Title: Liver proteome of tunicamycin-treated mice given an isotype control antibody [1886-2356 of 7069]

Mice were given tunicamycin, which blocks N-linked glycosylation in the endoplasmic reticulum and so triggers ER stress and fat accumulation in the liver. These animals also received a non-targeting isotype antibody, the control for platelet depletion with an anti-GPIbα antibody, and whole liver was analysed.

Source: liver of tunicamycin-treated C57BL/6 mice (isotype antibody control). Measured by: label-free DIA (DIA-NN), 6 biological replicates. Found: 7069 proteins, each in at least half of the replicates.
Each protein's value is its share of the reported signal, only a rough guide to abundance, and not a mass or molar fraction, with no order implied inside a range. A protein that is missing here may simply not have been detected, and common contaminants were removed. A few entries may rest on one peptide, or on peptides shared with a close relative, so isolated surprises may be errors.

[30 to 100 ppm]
Abcb9 (ABC-type oligopeptide transporter ABCB9); Abcf3 (ATP-binding cassette sub-family F member 3); Abracl (Costars family protein ABRACL); Abraxas2 (BRISC complex subunit Abraxas 2); Acnat1/Acnat2 (Acyl-coenzyme A amino acid N-acyltransferase 1); Acot7 (Cytosolic acyl coenzyme A thioester hydrolase); Acox3 (Peroxisomal acyl-coenzyme A oxidase 3); Acsf3 (Malonate--CoA ligase ACSF3, mitochondrial); Acsl3/Acsl4 (Fatty acid CoA ligase Acsl3); Acss3 (Acyl-CoA synthetase short-chain family member 3, mitochondrial); Actr1b (Beta-centractin); Ada (Adenosine deaminase); Adh4 (All-trans-retinol dehydrogenase [NAD(+)] ADH4); Adss1 (Adenylosuccinate synthetase isozyme 1); Afmid (Kynurenine formamidase); Aga (N(4)-(beta-N-acetylglucosaminyl)-L-asparaginase); Agmo (Alkylglycerol monooxygenase); Agt (Angiotensinogen); Ahcyl1 (S-adenosylhomocysteine hydrolase-like protein 1); Aip (AH receptor-interacting protein); Akt1s1 (Proline-rich AKT1 substrate 1); Aldoc (Fructose-bisphosphate aldolase C); Amfr (E3 ubiquitin-protein ligase AMFR); Ampd2 (AMP deaminase 2); Amy1 (Alpha-amylase 1); Anxa3 (Annexin A3); Ap3b1 (AP-3 complex subunit beta-1); Aqp9 (Aquaporin-9); Araf (Serine/threonine-protein kinase A-Raf); Arfip1 (Arfaptin-1).
Arl3 (ADP-ribosylation factor-like protein 3); Arl8b (ADP-ribosylation factor-like protein 8B); Armc1 (Armadillo repeat-containing protein 1); Asgr2 (Asialoglycoprotein receptor 2); Asrgl1 (Isoaspartyl peptidase/L-asparaginase); Atp13a1 (Endoplasmic reticulum transmembrane helix translocase); Atp6v0c (V-type proton ATPase 16 kDa proteolipid subunit c); Atp6v1h (V-type proton ATPase subunit H); Atxn10 (Ataxin-10); Atxn2 (Ataxin-2); Atxn2l (Ataxin-2-like protein); Bcl2l13 (Bcl-2-like protein 13); Bet1 (BET1 homolog); Bles03 (UPF0696 protein C11orf68 homolog); Bnip1 (Vesicle transport protein SEC20); Bpgm (Bisphosphoglycerate mutase); Bst2 (Bone marrow stromal antigen 2); Ca14 (Carbonic anhydrase 14); Cab39/Cab39l (Calcium-binding protein 39); Capn1 (Calpain-1 catalytic subunit); Cavin2 (Caveolae-associated protein 2); Ccar1 (Cell division cycle and apoptosis regulator protein 1); Ccdc25 (Coiled-coil domain-containing protein 25); Ccdc71 (Coiled-coil domain-containing protein 71); Ccs (Copper chaperone for superoxide dismutase); Cd2ap (CD2-associated protein); Cd38 (ADP-ribosyl cyclase/cyclic ADP-ribose hydrolase 1); Cd82 (CD82 antigen); Cdk1/Cdk4/Cdk5/… (Cyclin-dependent kinase 1); Cdk5rap3 (CDK5 regulatory subunit-associated protein 3).
Celf1 (CUGBP Elav-like family member 1); Chkb (Choline/ethanolamine kinase); Chmp1b1/Chmp1b2 (Charged multivesicular body protein 1B1); Chmp3 (Charged multivesicular body protein 3); Chordc1 (Cysteine and histidine-rich domain-containing protein 1); Chst12 (Carbohydrate sulfotransferase 12); Ciao1 (Probable cytosolic iron-sulfur protein assembly protein CIAO1); Ciapin1 (Anamorsin); Cisd2 (CDGSH iron-sulfur domain-containing protein 2); Clec4f (C-type lectin domain family 4 member F); Clpb (Mitochondrial disaggregase); Clu (Clusterin); Cmc1 (COX assembly mitochondrial protein homolog); Cmpk2 (UMP-CMP kinase 2, mitochondrial); Cnn2/Cnn3 (Calponin-2); Coa7 (Cytochrome c oxidase assembly factor 7); Col14a1 (Collagen alpha-1(XIV) chain); Colgalt1 (Procollagen galactosyltransferase 1); Cops5 (COP9 signalosome complex subunit 5); Cops6 (COP9 signalosome complex subunit 6); Cops7a (COP9 signalosome complex subunit 7a); Coq3 (Ubiquinone biosynthesis O-methyltransferase, mitochondrial); Coq5 (2-methoxy-6-polyprenyl-1,4-benzoquinol methylase, mitochondrial); Coq8b (Atypical kinase COQ8B, mitochondrial); Coro1a (Coronin-1A); Coro7 (Coronin-7); Cpsf6 (Cleavage and polyadenylation specificity factor subunit 6); Cr1l (Complement component receptor 1-like protein); Crip2 (Cysteine-rich protein 2); Crp (C-reactive protein).
Cse1l (Exportin-2); Csnk1a1 (Casein kinase I isoform alpha); Csrp1 (Cysteine and glycine-rich protein 1); Ctnna1/Ctnna2 (Catenin alpha-1); Ctss (Cathepsin S); Cuta (Protein CutA); Cyfip1 (Cytoplasmic FMR1-interacting protein 1); Dazap1 (DAZ-associated protein 1); Dcaf8 (DDB1- and CUL4-associated factor 8); Dcun1d1 (DCN1-like protein 1); Ddx3x (ATP-dependent RNA helicase DDX3X); Deptor (DEP domain-containing mTOR-interacting protein); Dguok (Deoxyguanosine kinase, mitochondrial); Dhrs7b (Dehydrogenase/reductase SDR family member 7B); Diaph1 (Protein diaphanous homolog 1); Dkc1 (H/ACA ribonucleoprotein complex subunit DKC1); Dlg1 (Disks large homolog 1); Dnajc1 (DnaJ homolog subfamily C member 1); Dnm1/Dnm2/Dnm3 (Dynamin-1); Dpp9 (Dipeptidyl peptidase 9); Drg2 (Developmentally-regulated GTP-binding protein 2); Dusp3 (Dual specificity protein phosphatase 3); Dync1li1 (Cytoplasmic dynein 1 light intermediate chain 1); Ecsit (Evolutionarily conserved signaling intermediate in Toll pathway, mitochondrial); Eea1 (Early endosome antigen 1); Efl1 (Elongation factor-like GTPase 1); Eftud2 (116 kDa U5 small nuclear ribonucleoprotein component); Ehd2/Ehd1 (EH domain-containing protein 2); Ehd4/Ehd3 (EH domain-containing protein 4); Ei24 (Etoposide-induced protein 2.4).
Eif2b5 (Translation initiation factor eIF2B subunit epsilon); Eif4a3 (Eukaryotic initiation factor 4A-III); Eif4g3 (Eukaryotic translation initiation factor 4 gamma 3); Emc1 (ER membrane protein complex subunit 1); Emc2 (ER membrane protein complex subunit 2); Emc3 (ER membrane protein complex subunit 3); Emc6 (ER membrane protein complex subunit 6); Eml2 (Echinoderm microtubule-associated protein-like 2); Epb41 (Protein 4.1); Epb41l2 (Band 4.1-like protein 2); Epn1 (Epsin-1); Eps15 (Epidermal growth factor receptor substrate 15); Ermp1 (Endoplasmic reticulum metallopeptidase 1); Esyt1 (Extended synaptotagmin-1); Etnppl (Ethanolamine-phosphate phospho-lyase); Exosc4 (Exosome complex component RRP41); F5 (Coagulation factor V); Fcgr2 (Low affinity immunoglobulin gamma Fc region receptor II); Fetub (Fetuin-B); Fn1 (Fibronectin); Fn3krp (Ketosamine-3-kinase); Fndc3a (Fibronectin type-III domain-containing protein 3A); Gabarapl1 (Gamma-aminobutyric acid receptor-associated protein-like 1); Galk2 (N-acetylgalactosamine kinase); Gar1 (H/ACA ribonucleoprotein complex subunit 1); Gch1 (GTP cyclohydrolase 1); Gcn1 (Stalled ribosome sensor GCN1); Gfm2 (Ribosome-releasing factor 2, mitochondrial); Ggct (Gamma-glutamylcyclotransferase); Ggcx (Vitamin K-dependent gamma-carboxylase).
Glb1 (Beta-galactosidase); Glrx5 (Glutaredoxin-related protein 5, mitochondrial); Gm2a (Ganglioside GM2 activator); Gmfb (Glia maturation factor beta); Gmpr2/Gmpr (GMP reductase 2); Gna11 (Guanine nucleotide-binding protein subunit alpha-11); Gnpda1 (Glucosamine-6-phosphate deaminase 1); Golim4 (Golgi integral membrane protein 4); Golph3 (Golgi phosphoprotein 3); Gopc (Golgi-associated PDZ and coiled-coil motif-containing protein); Gpld1 (Phosphatidylinositol-glycan-specific phospholipase D); Gpx3 (Glutathione peroxidase 3); Gtf2f2 (General transcription factor IIF subunit 2); H2-D1/H2-K1/H2-T23/… (H-2 class I histocompatibility antigen, D-B alpha chain); H2az1/H2az2 (Histone H2A.Z); Habp2 (Factor VII-activating protease); Habp4 (Intracellular hyaluronan-binding protein 4); Hax1 (HCLS1-associated protein X-1); Hdhd5 (Haloacid dehalogenase-like hydrolase domain-containing 5); Herc4 (Probable E3 ubiquitin-protein ligase HERC4); Hgs (Hepatocyte growth factor-regulated tyrosine kinase substrate); Hmgb2 (High mobility group protein B2); Hmgn5 (High mobility group nucleosome-binding domain-containing protein 5); Hmox2 (Heme oxygenase 2); Hnrnpll (Heterogeneous nuclear ribonucleoprotein L-like); Hp1bp3 (Heterochromatin protein 1-binding protein 3); Hsd3b1/Hsd3b2/Hsd3b3/… (3 beta-hydroxysteroid dehydrogenase/Delta 5-->4-isomerase type 1); Hsd3b7 (3 beta-hydroxysteroid dehydrogenase type 7); Hspa4l (Heat shock 70 kDa protein 4L); Htra2 (Serine protease HTRA2, mitochondrial).
Iba57 (Iron-sulfur cluster assembly factor IBA57, mitochondrial); Ifi35 (Interferon-induced 35 kDa protein homolog); Igbp1 (Immunoglobulin-binding protein 1); Ighg/Ighg2a (Ig gamma-2A chain C region, A allele); Ighg2b (Immunoglobulin heavy constant gamma 2B); Ilf2 (Interleukin enhancer-binding factor 2); Ipo5 (Importin-5); Irf3 (Interferon regulatory factor 3); Isg15 (Ubiquitin-like protein ISG15); Itgb6 (Integrin beta-6); Itih1 (Inter-alpha-trypsin inhibitor heavy chain H1); Itih4 (Inter alpha-trypsin inhibitor, heavy chain 4); Kctd12 (BTB/POZ domain-containing protein KCTD12); Kif5b (Kinesin-1 heavy chain); Kif5c/Kif5a/Kif5b (Kinesin heavy chain isoform 5C); L3hypdh (Trans-L-3-hydroxyproline dehydratase); Lancl1 (Glutathione S-transferase LANCL1); Larp4 (La-related protein 4); Lgals2 (Galectin-2); Lgals8 (Galectin-8); Lgalsl (Galectin-related protein); Lmf1 (Lipase maturation factor 1); Lonp2 (Lon protease homolog 2, peroxisomal); Lrrc47 (Leucine-rich repeat-containing protein 47); Lrrfip1 (Leucine-rich repeat flightless-interacting protein 1); Lsm12 (Protein LSM12); Lsm2 (U6 snRNA-associated Sm-like protein LSm2); Lsm8 (U6 snRNA-associated Sm-like protein LSm8); Luc7l2/Luc7l (Putative RNA-binding protein Luc7-like 2); Lypla2 (Acyl-protein thioesterase 2).
Lyrm4 (LYR motif-containing protein 4); Lzic (Protein LZIC); Magt1 (Dolichyl-diphosphooligosaccharide--protein glycosyltransferase subunit MAGT1); Map2k1/Map2k2 (Dual specificity mitogen-activated protein kinase kinase 1); Mapre1 (Microtubule-associated protein RP/EB family member 1); Marcks (Myristoylated alanine-rich C-kinase substrate); Mbl1 (Mannose-binding protein A); Mdp1 (Magnesium-dependent phosphatase 1); Metap2 (Methionine aminopeptidase 2); Mgll (Monoglyceride lipase); Mien1 (Migration and invasion enhancer 1); Mipep (Mitochondrial intermediate peptidase); Mmaa (Methylmalonic aciduria type A homolog, mitochondrial); Mocs1 (Molybdenum cofactor biosynthesis protein 1); Mocs3 (Adenylyltransferase and sulfurtransferase MOCS3); Mrc1 (Macrophage mannose receptor 1); Mrpl14 (Large ribosomal subunit protein uL14m); Mrpl15 (Large ribosomal subunit protein uL15m); Mrpl16 (Large ribosomal subunit protein uL16m); Mrpl18 (Large ribosomal subunit protein uL18m); Mrpl19 (Large ribosomal subunit protein bL19m); Mrpl21 (Large ribosomal subunit protein bL21m); Mrpl22 (Large ribosomal subunit protein uL22m); Mrpl23 (Large ribosomal subunit protein uL23m); Mrpl24 (Large ribosomal subunit protein uL24m); Mrpl4 (Large ribosomal subunit protein uL4m); Mrpl40 (Large ribosomal subunit protein mL40); Mrpl41 (Large ribosomal subunit protein mL41); Mrpl43 (Large ribosomal subunit protein mL43); Mrpl46 (Large ribosomal subunit protein mL46).
Mrpl47 (Large ribosomal subunit protein uL29m); Mrpl50 (Large ribosomal subunit protein mL50); Mrpl53 (Large ribosomal subunit protein mL53); Mrpl9 (Large ribosomal subunit protein bL9m); Mrps10 (Small ribosomal subunit protein uS10m); Mrps2 (Small ribosomal subunit protein uS2m); Mrps21 (Small ribosomal subunit protein bS21m); Mrps22 (Small ribosomal subunit protein mS22); Mrps24 (Small ribosomal subunit protein uS3m); Mrps27 (Small ribosomal subunit protein mS27); Mrps33 (Small ribosomal subunit protein mS33); Mrps35 (Small ribosomal subunit protein mS35); Mrps5 (Small ribosomal subunit protein uS5m); Mrps6 (Small ribosomal subunit protein bS6m); Mrps9 (Small ribosomal subunit protein uS9m); Mrto4 (mRNA turnover protein 4 homolog); Msmo1 (Methylsterol monooxygenase 1); Mta2 (Metastasis-associated protein MTA2); Mtnd5 (NADH-ubiquinone oxidoreductase chain 5); Mybbp1a (Myb-binding protein 1A); Myo3b (Myosin-IIIb); Myo6 (Unconventional myosin-VI); Nae1 (NEDD8-activating enzyme E1 regulatory subunit); Nagk (N-acetyl-D-glucosamine kinase); Nags (N-acetylglutamate synthase, mitochondrial); Nck1 (SH2/SH3 adapter protein Nck1); Ndel1 (Nuclear distribution protein nudE-like 1); Ndufa1 (NADH dehydrogenase [ubiquinone] 1 alpha subcomplex subunit 1); Ndufaf4 (NADH dehydrogenase [ubiquinone] 1 alpha subcomplex assembly factor 4); Nedd4l (E3 ubiquitin-protein ligase NEDD4-like).
Ngp (Neutrophilic granule protein); Nif3l1 (NIF3-like protein 1); Nipsnap2 (Protein NipSnap homolog 2); Nolc1 (Nucleolar and coiled-body phosphoprotein 1); Nop10 (H/ACA ribonucleoprotein complex subunit 3); Nop56 (Nucleolar protein 56); Npc2 (NPC intracellular cholesterol transporter 2); Nqo1 (NAD(P)H dehydrogenase [quinone] 1); Nras/Kras (GTPase NRas); Nsun2 (RNA cytosine C(5)-methyltransferase NSUN2); Nucks1 (Nuclear ubiquitous casein and cyclin-dependent kinase substrate 1); Nudt14 (Uridine diphosphate glucose pyrophosphatase NUDT14); Nudt21 (Cleavage and polyadenylation specificity factor subunit 5); Nudt4 (Diphosphoinositol polyphosphate phosphohydrolase 2); Nudt8 (Mitochondrial coenzyme A diphosphatase NUDT8); Odr4 (Protein odr-4 homolog); Ogfr (Opioid growth factor receptor); Osbpl8 (Oxysterol-binding protein-related protein 8); Oxnad1 (Oxidoreductase NAD-binding domain-containing protein 1); Oxsr1 (Serine/threonine-protein kinase OSR1); P01638 (Ig kappa chain V-V region L6); P01644 (Ig kappa chain V-V region HP R16.7); P03987 (Ig gamma-3 chain C region); P18528 (Ig heavy chain V region 6.96); Pacsin3 (Protein kinase C and casein kinase II substrate protein 3); Paip1 (Polyadenylate-binding protein-interacting protein 1); Pak1/Pak3/Pak2 (Serine/threonine-protein kinase PAK 1); Pals2 (Protein PALS2); Pam16 (Mitochondrial import inner membrane translocase subunit TIM16); Parva (Alpha-parvin).
Pcmt1 (Protein-L-isoaspartate(D-aspartate) O-methyltransferase); Pcnp (PEST proteolytic signal-containing nuclear protein); Pdcd4 (Programmed cell death protein 4); Pdk1 ([Pyruvate dehydrogenase (acetyl-transferring)] kinase isozyme 1, mitochondrial); Pdxdc1 (Pyridoxal-dependent decarboxylase domain-containing protein 1); Peg3 (Paternally-expressed gene 3 protein); Pf4 (Platelet factor 4); Pfas (Phosphoribosylformylglycinamidine synthase); Pfdn1 (Prefoldin subunit 1); Pfdn6 (Prefoldin subunit 6); Pfkl (ATP-dependent 6-phosphofructokinase, liver type); Pfkm (ATP-dependent 6-phosphofructokinase, muscle type); Phka2 (Phosphorylase b kinase regulatory subunit alpha, liver isoform); Piezo2 (Piezo-type mechanosensitive ion channel component 2); Pitpna (Phosphatidylinositol transfer protein alpha isoform); Pitpnb (Phosphatidylinositol transfer protein beta isoform); Pitrm1 (Presequence protease, mitochondrial); Ppat (Amidophosphoribosyltransferase); Ppef2 (Serine/threonine-protein phosphatase with EF-hands 2); Ppil1 (Peptidyl-prolyl cis-trans isomerase-like 1); Ppm1g (Protein phosphatase 1G); Ppme1 (Protein phosphatase methylesterase 1); Ppp3cb/Ppp3cc/Ppp3ca (Serine/threonine-protein phosphatase 2B catalytic subunit beta isoform); Ppp5c (Serine/threonine-protein phosphatase 5); Pqbp1 (Polyglutamine-binding protein 1); Prcp (Lysosomal Pro-X carboxypeptidase); Prkaa2 (5'-AMP-activated protein kinase catalytic subunit alpha-2); Prkab1 (5'-AMP-activated protein kinase subunit beta-1); Prkag1/Prkag2 (5'-AMP-activated protein kinase subunit gamma-1); Prorsd1 (Prolyl-tRNA synthetase associated domain-containing protein 1).
Prpf8 (Pre-mRNA-processing-splicing factor 8); Prph/Vim (Peripherin); Psph (Phosphoserine phosphatase); Ptcd3 (Small ribosomal subunit protein mS39); Ptpn11 (Tyrosine-protein phosphatase non-receptor type 11); Puf60 (Poly(U)-binding-splicing factor PUF60); Q8VE95 (UPF0598 protein C8orf82 homolog); Rabggtb (Geranylgeranyl transferase type-2 subunit beta); Raly (RNA-binding protein Raly); Rbm14 (RNA-binding protein 14); Rbm3 (RNA-binding protein 3); Rbm39 (RNA-binding protein 39); Rbm47 (RNA-binding protein 47); Rbm8a (RNA-binding protein 8A); Rbp1 (Retinol-binding protein 1); Rhoa (Transforming protein RhoA); Rhot1 (Mitochondrial Rho GTPase 1); Rmdn2 (Regulator of microtubule dynamics protein 2); Rnf114 (E3 ubiquitin-protein ligase RNF114); Rplp1 (Large ribosomal subunit protein P1); Rprd1b (Regulation of nuclear pre-mRNA domain-containing protein 1B); Rsl1d1 (Ribosomal L1 domain-containing protein 1); Rtn4 (Reticulon-4); S100a10 (Protein S100-A10); Sae1 (SUMO-activating enzyme subunit 1); Safb (Scaffold attachment factor B1); Sclt1 (Sodium channel and clathrin linker 1); Sco2 (Protein SCO2 homolog, mitochondrial); Sdf2 (Stromal cell-derived factor 2); Sec23ip (SEC23-interacting protein).
Sec62 (Translocation protein SEC62); Selenot (Thioredoxin reductase-like selenoprotein T); Serpina6 (Corticosteroid-binding globulin); Serpine1 (Plasminogen activator inhibitor 1); Sf3a2 (Splicing factor 3A subunit 2); Sfxn2 (Sideroflexin-2); Sfxn5 (Sideroflexin-5); Shtn1 (Shootin-1); Sirt2 (NAD-dependent protein deacetylase sirtuin-2); Slc25a16 (Solute carrier family 25 member 16); Slc25a21 (Mitochondrial 2-oxodicarboxylate carrier); Slc25a42 (Mitochondrial coenzyme A transporter SLC25A42); Slc26a1 (Sulfate anion transporter 1); Slc29a1 (Equilibrative nucleoside transporter 1); Slc33a1 (Acetyl-coenzyme A transporter 1); Slc35d1 (Nucleotide sugar transporter SLC35D1); Slc4a1 (Band 3 anion transport protein); Slc6a12 (Sodium- and chloride-dependent betaine transporter); Slc6a13 (Sodium- and chloride-dependent GABA transporter 2); Slc6a6 (Sodium- and chloride-dependent taurine transporter); Slc7a2 (Cationic amino acid transporter 2); Slmap (Sarcolemmal membrane-associated protein); Smc2 (Structural maintenance of chromosomes protein 2); Snap23 (Synaptosomal-associated protein 23); Snf8 (Vacuolar-sorting protein SNF8); Snrnp200 (U5 small nuclear ribonucleoprotein 200 kDa helicase); Snrpb2 (U2 small nuclear ribonucleoprotein B''); Snrpc (U1 small nuclear ribonucleoprotein C); Snu13 (NHP2-like protein 1); Snx1 (Sorting nexin-1).
Snx6/Snx5 (Sorting nexin-6); Snx9 (Sorting nexin-9); Sqstm1 (Sequestosome-1); Srpra (Signal recognition particle receptor subunit alpha); Srr (Serine racemase); Srrm1 (Serine/arginine repetitive matrix protein 1); Srrm2 (Serine/arginine repetitive matrix protein 2); Srsf10 (Serine/arginine-rich splicing factor 10); Srsf9 (Serine/arginine-rich splicing factor 9); Srxn1 (Sulfiredoxin-1); Ssr2 (Translocon-associated protein subunit beta); Stim1 (Stromal interaction molecule 1); Stom (Stomatin); Strbp/Ilf3 (Spermatid perinuclear RNA-binding protein); Sts (Steryl-sulfatase); Stt3b (Dolichyl-diphosphooligosaccharide--protein glycosyltransferase subunit STT3B); Sugct (Succinyl-CoA:glutarate CoA-transferase); Sult1b1 (Sulfotransferase 1B1); Supt5h (Transcription elongation factor SPT5); Syne1 (Nesprin-1); Syngr2 (Synaptogyrin-2); Synj2bp (Synaptojanin-2-binding protein); Taco1 (Translational activator of cytochrome c oxidase 1); Tango2 (Transport and Golgi organization 2 homolog); Tbrg4 (FAST kinase domain-containing protein 4); Tgoln1 (Trans-Golgi network integral membrane protein 1); Thop1 (Thimet oligopeptidase); Tia1/Tial1 (Cytotoxic granule associated RNA binding protein TIA1); Timm10 (Mitochondrial import inner membrane translocase subunit Tim10); Tjap1 (Tight junction-associated protein 1).
Tlcd4 (TLC domain-containing protein 4); Tm7sf2 (Delta(14)-sterol reductase TM7SF2); Tm9sf3 (Transmembrane 9 superfamily member 3); Tma7 (Translation machinery-associated protein 7); Tmem11 (Transmembrane protein 11, mitochondrial); Tmem126a (Transmembrane protein 126A); Tmem160 (Transmembrane protein 160); Tmem19 (Transmembrane protein 19); Tmem214 (Transmembrane protein 214); Tmem30a (Cell cycle control protein 50A); Tmlhe (Trimethyllysine dioxygenase, mitochondrial); Tmod3 (Tropomodulin-3); Tmsb4x/Tmsb10 (Thymosin beta-4); Tmx1 (Thioredoxin-related transmembrane protein 1); Tnpo1 (Transportin-1); Tollip (Toll-interacting protein); Tomm20 (Mitochondrial import receptor subunit TOM20 homolog); Tpd52 (Tumor protein D52); Tra2b (Transformer-2 protein homolog beta); Trappc3 (Trafficking protein particle complex subunit 3); Trim25 (E3 ubiquitin/ISG15 ligase TRIM25); Tsfm (Elongation factor Ts, mitochondrial); Tsg101 (Tumor susceptibility gene 101 protein); Ttc1 (Tetratricopeptide repeat protein 1); Tubb6 (Tubulin beta-6 chain); Txndc17 (Thioredoxin domain-containing protein 17); Uap1l1 (UDP-N-acetylhexosamine pyrophosphorylase-like protein 1); Uba2 (SUMO-activating enzyme subunit 2); Ubap2l (Ubiquitin-associated protein 2-like); Ube2g1 (Ubiquitin-conjugating enzyme E2 G1).
Ube2z (Ubiquitin-conjugating enzyme E2 Z); Ube4a (Ubiquitin conjugation factor E4 A); Ubqln2 (Ubiquilin-2); Uchl5 (Ubiquitin carboxyl-terminal hydrolase isozyme L5); Uck1 (Uridine-cytidine kinase 1); Ufsp2 (Ufm1-specific protease 2); Umps (Uridine 5'-monophosphate synthase); Usp10 (Ubiquitin carboxyl-terminal hydrolase 10); Uvrag (UV radiation resistance-associated protein); Vta1 (Vacuolar protein sorting-associated protein VTA1 homolog); Wipi2 (WD repeat domain phosphoinositide-interacting protein 2); Wnt10a (Protein Wnt-10a); Xpnpep3 (Xaa-Pro aminopeptidase 3); Xpo1 (Exportin-1); Xrcc5 (X-ray repair cross-complementing protein 5); Yap1 (Transcriptional coactivator YAP1); Ykt6 (Synaptobrevin homolog YKT6); Zbtb8os (Protein archease); Zc3hav1 (Zinc finger CCCH-type antiviral protein 1); Zmpste24 (CAAX prenyl protease 1 homolog); Zpr1 (Zinc finger protein ZPR1).